== Rattus norvegicus Il4i1 – Amine oxidase ==

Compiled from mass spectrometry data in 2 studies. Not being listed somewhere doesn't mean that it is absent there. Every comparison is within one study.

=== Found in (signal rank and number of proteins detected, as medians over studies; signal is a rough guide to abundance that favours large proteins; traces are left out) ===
  testis  rank 1500 of 5600 (1 study)
  spermatids  rank 1900 of 4200 (1 study)
  spermatocytes  rank 2300 of 4300 (1 study)

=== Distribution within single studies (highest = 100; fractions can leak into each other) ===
  testis 100

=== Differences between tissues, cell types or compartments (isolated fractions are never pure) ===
  testis vs kidney [Rattus norvegicus]: quantified only in testis (n=4)